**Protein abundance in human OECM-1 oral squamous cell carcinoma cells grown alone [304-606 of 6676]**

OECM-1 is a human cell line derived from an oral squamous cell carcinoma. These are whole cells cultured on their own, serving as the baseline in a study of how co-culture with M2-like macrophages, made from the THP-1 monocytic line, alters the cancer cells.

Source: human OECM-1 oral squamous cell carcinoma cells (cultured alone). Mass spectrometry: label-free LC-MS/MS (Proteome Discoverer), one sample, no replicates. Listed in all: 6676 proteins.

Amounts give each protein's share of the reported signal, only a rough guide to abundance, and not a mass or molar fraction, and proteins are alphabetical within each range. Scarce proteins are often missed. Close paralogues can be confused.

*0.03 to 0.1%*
symbol,accession,name
ABCE1,P61221,ATP-binding cassette sub-family E member 1
ACADVL,P49748,"Very long-chain specific acyl-CoA dehydrogenase, mitochondrial"
ACTR2,P61160,Actin-related protein 2
ACTR3,P61158,Actin-related protein 3
ADSS2,P30520,Adenylosuccinate synthetase isozyme 2
AIMP1,Q12904,Aminoacyl tRNA synthase complex-interacting multifunctional protein 1
AK2,P54819,"Adenylate kinase 2, mitochondrial"
AKR1A1,P14550,Aldo-keto reductase family 1 member A1
ALDH1A3,P47895,Retinaldehyde dehydrogenase 3
ANP32A,P39687,Acidic leucine-rich nuclear phosphoprotein 32 family member A
ANP32B,Q92688,Acidic leucine-rich nuclear phosphoprotein 32 family member B
ANXA11,P50995,Annexin A11
ANXA7,P20073,Annexin A7
AP2B1,P63010,AP-2 complex subunit beta
APEX1,P27695,DNA repair nuclease/redox regulator APEX1
ARF1,P84077,ADP-ribosylation factor 1
ARF5,P84085,ADP-ribosylation factor 5
ARHGDIA,P52565,Rho GDP-dissociation inhibitor 1
ARPC2,O15144,Actin-related protein 2/3 complex subunit 2
ASS1,P00966,Argininosuccinate synthase
ATP5F1C,P36542,"ATP synthase F(1) complex subunit gamma, mitochondrial"
BSG,P35613,Basigin
BUB3,O43684,Mitotic checkpoint protein BUB3
BZW1,Q7L1Q6,eIF5-mimic protein 2
CAPN2,P17655,Calpain-2 catalytic subunit
CAPRIN1,Q14444,Caprin-1
CAT,P04040,Catalase
CAV1,Q03135,Caveolin-1
CAVIN1,Q6NZI2,Caveolae-associated protein 1
CBR1,P16152,Carbonyl reductase [NADPH] 1
CD59,P13987,CD59 glycoprotein
CDC37,Q16543,Hsp90 co-chaperone Cdc37
CHD4,Q14839,Chromodomain-helicase-DNA-binding protein 4
CHORDC1,Q9UHD1,Cysteine and histidine-rich domain-containing protein 1
CKAP4,Q07065,Cytoskeleton-associated protein 4
CKAP5,Q14008,Cytoskeleton-associated protein 5
CLIC4,Q9Y696,Chloride intracellular channel protein 4
CLUH,O75153,Clustered mitochondria protein homolog
COPA,P53621,Coatomer subunit alpha
COPB1,P53618,Coatomer subunit beta
COPG1,Q9Y678,Coatomer subunit gamma-1
CORO1C,Q9ULV4,Coronin-1C
CPNE1,Q99829,Copine-1
CS,O75390,"Citrate synthase, mitochondrial"
CSDE1,O75534,Cold shock domain-containing protein E1
CUL4B,Q13620,Cullin-4B
CYP20A1,Q6UW02,Cytochrome P450 20A1
DCAF8,Q5TAQ9,DDB1- and CUL4-associated factor 8
DDB1,Q16531,DNA damage-binding protein 1
DDOST,P39656,Dolichyl-diphosphooligosaccharide--protein glycosyltransferase 48 kDa subunit
DDX1,Q92499,ATP-dependent RNA helicase DDX1
DDX17,Q92841,Probable ATP-dependent RNA helicase DDX17
DDX6,P26196,Probable ATP-dependent RNA helicase DDX6
DIAPH1,O60610,Protein diaphanous homolog 1
DNAJA1,P31689,DnaJ homolog subfamily A member 1
DNAJC7,Q99615,DnaJ homolog subfamily C member 7
DNMT1,P26358,DNA (cytosine-5)-methyltransferase 1
DSP,P15924,Desmoplakin
DSTN,P60981,Destrin
ECPAS,Q5VYK3,Proteasome adapter and scaffold protein ECM29
EFHD2,Q96C19,EF-hand domain-containing protein D2
EFTUD2,Q15029,116 kDa U5 small nuclear ribonucleoprotein component
EIF3C,Q99613,Eukaryotic translation initiation factor 3 subunit C
EIF3E,P60228,Eukaryotic translation initiation factor 3 subunit E
EIF3F,O00303,Eukaryotic translation initiation factor 3 subunit F
EIF3G,O75821,Eukaryotic translation initiation factor 3 subunit G
EIF3L,Q9Y262,Eukaryotic translation initiation factor 3 subunit L
EIF3M,Q7L2H7,Eukaryotic translation initiation factor 3 subunit M
EIF4A2,Q14240,Eukaryotic initiation factor 4A-II
EIF4G2,P78344,Eukaryotic translation initiation factor 4 gamma 2
EPHX1,P07099,Epoxide hydrolase 1
ERO1A,Q96HE7,ERO1-like protein alpha
ERP29,P30040,Endoplasmic reticulum resident protein 29
ERP44,Q9BS26,Endoplasmic reticulum resident protein 44
ETF1,P62495,Eukaryotic peptide chain release factor subunit 1
ETFA,P13804,"Electron transfer flavoprotein subunit alpha, mitochondrial"
ETFB,P38117,Electron transfer flavoprotein subunit beta
FARSA,Q9Y285,Phenylalanine--tRNA ligase alpha subunit
FARSB,Q9NSD9,Phenylalanine--tRNA ligase beta subunit
FEN1,P39748,Flap endonuclease 1
FLOT1,O75955,Flotillin-1
FUBP1,Q96AE4,Far upstream element-binding protein 1
GART,P22102,Trifunctional purine biosynthetic protein adenosine-3
GLUD1,P00367,"Glutamate dehydrogenase 1, mitochondrial"
GMPS,P49915,GMP synthase [glutamine-hydrolyzing]
GNAI2,P04899,Guanine nucleotide-binding protein G(i) subunit alpha-2
GNB1,P62873,Guanine nucleotide-binding protein G(I)/G(S)/G(T) subunit beta-1
GSPT1,P15170,Eukaryotic peptide chain release factor GTP-binding subunit ERF3A
GSS,P48637,Glutathione synthetase
GSTO1,P78417,Glutathione S-transferase omega-1
HDAC1,Q13547,Histone deacetylase 1
HDLBP,Q00341,Vigilin
HK1,P19367,Hexokinase-1
HK2,P52789,Hexokinase-2
HLA-A,P04439,"HLA class I histocompatibility antigen, A alpha chain"
HNRNPAB,Q99729,Heterogeneous nuclear ribonucleoprotein A/B
HNRNPF,P52597,Heterogeneous nuclear ribonucleoprotein F
HNRNPH3,P31942,Heterogeneous nuclear ribonucleoprotein H3
HNRNPR,O43390,Heterogeneous nuclear ribonucleoprotein R
HPRT1,P00492,Hypoxanthine-guanine phosphoribosyltransferase
HSPE1,P61604,"10 kDa heat shock protein, mitochondrial"
HUWE1,Q7Z6Z7,E3 ubiquitin-protein ligase HUWE1
HYOU1,Q9Y4L1,Hypoxia up-regulated protein 1
IARS2,Q9NSE4,"Isoleucine--tRNA ligase, mitochondrial"
IDH2,P48735,"Isocitrate dehydrogenase [NADP], mitochondrial"
IGF2BP1,Q9NZI8,Insulin-like growth factor 2 mRNA-binding protein 1
IGF2BP3,O00425,Insulin-like growth factor 2 mRNA-binding protein 3
IPO7,O95373,Importin-7
ITGB1,P05556,Integrin beta-1
JUP,P14923,Junction plakoglobin
KIF5B,P33176,Kinesin-1 heavy chain
L1CAM,P32004,Neural cell adhesion molecule L1
LARS1,Q9P2J5,"Leucine--tRNA ligase, cytoplasmic"
LASP1,Q14847,LIM and SH3 domain protein 1
LGALS3,P17931,Galectin-3
LMNB1,P20700,Lamin-B1
MARS1,P56192,"Methionine--tRNA ligase, cytoplasmic"
MAT2A,P31153,S-adenosylmethionine synthase isoform type-2
MCM2,P49736,DNA replication licensing factor MCM2
MCM3,P25205,DNA replication licensing factor MCM3
MCM4,P33991,DNA replication licensing factor MCM4
MCM5,P33992,DNA replication licensing factor MCM5
MCM6,Q14566,DNA replication licensing factor MCM6
MCM7,P33993,DNA replication licensing factor MCM7
MVP,Q14764,Major vault protein
MYBBP1A,Q9BQG0,Myb-binding protein 1A
MYH10,P35580,Myosin-10
MYO1B,O43795,Unconventional myosin-Ib
NAA15,Q9BXJ9,"N-alpha-acetyltransferase 15, NatA auxiliary subunit"
NAP1L1,P55209,Nucleosome assembly protein 1-like 1
NAT10,Q9H0A0,RNA cytidine acetyltransferase
NIBAN2,Q96TA1,Protein Niban 2
NME1,P15531,Nucleoside diphosphate kinase A
NQO1,P15559,NAD(P)H dehydrogenase [quinone] 1
NSF,P46459,Vesicle-fusing ATPase
NSUN2,Q08J23,RNA cytosine C(5)-methyltransferase NSUN2
OLA1,Q9NTK5,Obg-like ATPase 1
OTUB1,Q96FW1,Ubiquitin thioesterase OTUB1
OXCT1,P55809,"Succinyl-CoA:3-ketoacid coenzyme A transferase 1, mitochondrial"
PABPC4,Q13310,Polyadenylate-binding protein 4
PAK2,Q13177,Serine/threonine-protein kinase PAK 2
PARP1,P09874,Poly [ADP-ribose] polymerase 1
PDIA4,P13667,Protein disulfide-isomerase A4
PDLIM1,O00151,PDZ and LIM domain protein 1
PDLIM5,Q96HC4,PDZ and LIM domain protein 5
PFAS,O15067,Phosphoribosylformylglycinamidine synthase
PGAM5,Q96HS1,"Serine/threonine-protein phosphatase PGAM5, mitochondrial"
PGM1,P36871,Phosphoglucomutase-1
PHGDH,O43175,D-3-phosphoglycerate dehydrogenase
PITPNB,P48739,Phosphatidylinositol transfer protein beta isoform
PLOD1,Q02809,"Procollagen-lysine,2-oxoglutarate 5-dioxygenase 1"
PLOD2,O00469,"Procollagen-lysine,2-oxoglutarate 5-dioxygenase 2"
PNP,P00491,Purine nucleoside phosphorylase
POR,P16435,NADPH--cytochrome P450 reductase
PPP2CB,P62714,Serine/threonine-protein phosphatase 2A catalytic subunit beta isoform
PRDX3,P30048,"Thioredoxin-dependent peroxide reductase, mitochondrial"
PRKCSH,P14314,Glucosidase 2 subunit beta
PRMT5,O14744,Protein arginine N-methyltransferase 5
PRPF8,Q6P2Q9,Pre-mRNA-processing-splicing factor 8
PRPS1,P60891,Ribose-phosphate pyrophosphokinase 1
PSAT1,Q9Y617,Phosphoserine aminotransferase
PSMA3,P25788,Proteasome subunit alpha type-3
PSMA4,P25789,Proteasome subunit alpha type-4
PSMA5,P28066,Proteasome subunit alpha type-5
PSMB1,P20618,Proteasome subunit beta type-1
PSMB2,P49721,Proteasome subunit beta type-2
PSMB5,P28074,Proteasome subunit beta type-5
PSMC3,P17980,26S proteasome regulatory subunit 6A
PSMC4,P43686,26S proteasome regulatory subunit 6B
PSMC5,P62195,26S proteasome regulatory subunit 8
PSMC6,P62333,26S proteasome regulatory subunit 10B
PSMD1,Q99460,26S proteasome non-ATPase regulatory subunit 1
PSMD12,O00232,26S proteasome non-ATPase regulatory subunit 12
PSMD3,O43242,26S proteasome non-ATPase regulatory subunit 3
PSMD4,P55036,26S proteasome non-ATPase regulatory subunit 4
PSMD5,Q16401,26S proteasome non-ATPase regulatory subunit 5
PSMD6,Q15008,26S proteasome non-ATPase regulatory subunit 6
PSME3,P61289,Proteasome activator complex subunit 3
PTGES3,Q15185,Prostaglandin E synthase 3
PTMS,P20962,Parathymosin
PTPN1,P18031,Tyrosine-protein phosphatase non-receptor type 1
RAB10,P61026,Ras-related protein Rab-10
RAB11B,Q15907,Ras-related protein Rab-11B
RAB14,P61106,Ras-related protein Rab-14
RAB1B,Q9H0U4,Ras-related protein Rab-1B
RAB7A,P51149,Ras-related protein Rab-7a
RAC1,P63000,Ras-related C3 botulinum toxin substrate 1
RALY,Q9UKM9,RNA-binding protein Raly
RANBP2,P49792,E3 SUMO-protein ligase RanBP2
RBMX,P38159,"RNA-binding motif protein, X chromosome"
RCC1L,Q96I51,RCC1-like G exchanging factor-like protein
RHOA,P61586,Transforming protein RhoA
RNPEP,Q9H4A4,Aminopeptidase B
RPA1,P27694,Replication protein A 70 kDa DNA-binding subunit
RPL11,P62913,Large ribosomal subunit protein uL5
RPL14,P50914,Large ribosomal subunit protein eL14
RPL15,P61313,Large ribosomal subunit protein eL15
RPL18A,Q02543,Large ribosomal subunit protein eL20
RPL19,P84098,Large ribosomal subunit protein eL19
RPL21,P46778,Large ribosomal subunit protein eL21
RPL22,P35268,Large ribosomal subunit protein eL22
RPL23,P62829,Large ribosomal subunit protein uL14
RPL24,P83731,Large ribosomal subunit protein eL24
RPL26,P61254,Large ribosomal subunit protein uL24
RPL27A,P46776,Large ribosomal subunit protein uL15
RPL28,P46779,Large ribosomal subunit protein eL28
RPL30,P62888,Large ribosomal subunit protein eL30
RPL31,P62899,Large ribosomal subunit protein eL31
RPL32,P62910,Large ribosomal subunit protein eL32
RPL34,P49207,Large ribosomal subunit protein eL34
RPL35,P42766,Large ribosomal subunit protein uL29
RPL35A,P18077,Large ribosomal subunit protein eL33
RPL9,P32969,Large ribosomal subunit protein uL6
RPS12,P25398,Small ribosomal subunit protein eS12
RPS14,P62263,Small ribosomal subunit protein uS11
RPS17,P08708,Small ribosomal subunit protein eS17
RPS25,P62851,Small ribosomal subunit protein eS25
RPS26,P62854,Small ribosomal subunit protein eS26
RRM1,P23921,Ribonucleoside-diphosphate reductase large subunit
RTCB,Q9Y3I0,RNA-splicing ligase RtcB homolog
RTN4,Q9NQC3,Reticulon-4
RUVBL1,Q9Y265,RuvB-like 1
S100A11,P31949,Protein S100-A11
SAR1A,Q9NR31,Small COPII coat GTPase SAR1A
SARS1,P49591,"Serine--tRNA ligase, cytoplasmic"
SBDS,Q9Y3A5,Ribosome maturation protein SBDS
SDHA,P31040,"Succinate dehydrogenase [ubiquinone] flavoprotein subunit, mitochondrial"
SEC31A,O94979,Protein transport protein Sec31A
SEPTIN2,Q15019,Septin-2
SEPTIN7,Q16181,Septin-7
SEPTIN9,Q9UHD8,Septin-9
SERBP1,Q8NC51,SERPINE1 mRNA-binding protein 1
SERPINB6,P35237,Serpin B6
SET,Q01105,Protein SET
SF3B1,O75533,Splicing factor 3B subunit 1
SF3B2,Q13435,Splicing factor 3B subunit 2
SFXN1,Q9H9B4,Sideroflexin-1
SLC25A24,Q6NUK1,Mitochondrial adenyl nucleotide antiporter SLC25A24
SMC2,O95347,Structural maintenance of chromosomes protein 2
SMS,P52788,Spermine synthase
SNRNP200,O75643,U5 small nuclear ribonucleoprotein 200 kDa helicase
SNRNP70,P08621,U1 small nuclear ribonucleoprotein 70 kDa
SNRPB,P14678,Small nuclear ribonucleoprotein-associated proteins B and B'
SRSF1,Q07955,Serine/arginine-rich splicing factor 1
STAT3,P40763,Signal transducer and activator of transcription 3
STRAP,Q9Y3F4,Serine-threonine kinase receptor-associated protein
SUDS3,Q9H7L9,Sin3 histone deacetylase corepressor complex component SDS3
TJP2,Q9UDY2,Tight junction protein 2
TMPO,P42166,"Lamina-associated polypeptide 2, isoform alpha"
TNPO1,Q92973,Transportin-1
TPT1,P13693,Translationally-controlled tumor protein
TRMT112,Q9UI30,Multifunctional methyltransferase subunit TRM112-like protein
TXNDC5,Q8NBS9,Thioredoxin domain-containing protein 5
U2AF1,Q01081,Splicing factor U2AF 35 kDa subunit
UGP2,Q16851,UTP--glucose-1-phosphate uridylyltransferase
UPF1,Q92900,Regulator of nonsense transcripts 1
UQCRC1,P31930,"Cytochrome b-c1 complex subunit 1, mitochondrial"
UQCRC2,P22695,"Cytochrome b-c1 complex subunit 2, mitochondrial"
VAPA,Q9P0L0,Vesicle-associated membrane protein-associated protein A
WARS1,P23381,"Tryptophan--tRNA ligase, cytoplasmic"
WASHC5,Q12768,WASH complex subunit 5

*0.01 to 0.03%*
gene,accession,protein_name
ACTB,P60709,"Actin, cytoplasmic 1"
ADK,P55263,Adenosine kinase
AK4,P27144,"Adenylate kinase 4, mitochondrial"
AKR1C1,Q04828,Aldo-keto reductase family 1 member C1
APRT,P07741,Adenine phosphoribosyltransferase
CIP2A,Q8TCG1,Protein CIP2A
CNN2,Q99439,Calponin-2
CNN3,Q15417,Calponin-3
CTNNB1,P35222,Catenin beta-1
CTPS1,P17812,CTP synthase 1
DDX19A,Q9NUU7,ATP-dependent RNA helicase DDX19A
DTYMK,P23919,Thymidylate kinase
EGFR,P00533,Epidermal growth factor receptor
EIF3D,O15371,Eukaryotic translation initiation factor 3 subunit D
EIF4H,Q15056,Eukaryotic translation initiation factor 4H
EIF6,P56537,Eukaryotic translation initiation factor 6
FADD,Q13158,FAS-associated death domain protein
FXR1,P51114,RNA-binding protein FXR1
GALNT2,Q10471,Polypeptide N-acetylgalactosaminyltransferase 2
GNAS,Q5JWF2,Guanine nucleotide-binding protein G(s) subunit alpha isoforms XLas
H1-4,P10412,Histone H1.4
HDGF,P51858,Hepatoma-derived growth factor
LONP1,P36776,"Lon protease homolog, mitochondrial"
MAP4,P27816,Microtubule-associated protein 4
MTA2,O94776,Metastasis-associated protein MTA2
PAPSS2,O95340,Bifunctional 3'-phosphoadenosine 5'-phosphosulfate synthase 2
PKP3,Q9Y446,Plakophilin-3
PRMT1,Q99873,Protein arginine N-methyltransferase 1
PSMB6,P28072,Proteasome subunit beta type-6
PSMD7,P51665,26S proteasome non-ATPase regulatory subunit 7
PYGL,P06737,"Glycogen phosphorylase, liver form"
RAB5C,P51148,Ras-related protein Rab-5C
RANGAP1,P46060,Ran GTPase-activating protein 1
SEC22B,O75396,Vesicle-trafficking protein SEC22b
SMC4,Q9NTJ3,Structural maintenance of chromosomes protein 4
SNRPA,P09012,U1 small nuclear ribonucleoprotein A
TES,Q9UGI8,Testin
TMED10,P49755,Transmembrane emp24 domain-containing protein 10
TOMM34,Q15785,Mitochondrial import receptor subunit TOM34
U2AF2,P26368,Splicing factor U2AF 65 kDa subunit
UBE2V2,Q15819,Ubiquitin-conjugating enzyme E2 variant 2
UGDH,O60701,UDP-glucose 6-dehydrogenase